# Mitochondrial carrier protein, expressed (LOC_Os11g48040), Oryza sativa

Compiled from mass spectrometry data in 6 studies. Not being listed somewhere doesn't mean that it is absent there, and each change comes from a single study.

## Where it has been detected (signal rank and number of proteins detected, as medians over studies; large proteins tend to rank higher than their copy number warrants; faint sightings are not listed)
- leaf (Oryza sativa with Magnaporthe oryzae): no. 530 of 2300 (1 study)
- anther: no. 500 of 1700 (1 study)
- leaf: no. 1100 of 4500 (2 studies, 410 to 1800)
- cultured cells: no. 1200 of 1900 (1 study)
- shoot (Oryza sativa with Rhizoctonia solani): no. 2100 of 4300 (1 study)
- shoot: no. 2200 of 4300 (1 study)
- seedling: no. 2300 of 4200 (1 study)

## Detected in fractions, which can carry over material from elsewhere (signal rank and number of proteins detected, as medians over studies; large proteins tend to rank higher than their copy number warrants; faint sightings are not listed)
- shoot, extracellular vesicles (Oryza sativa with Rhizoctonia solani): no. 960 of 3300 (1 study)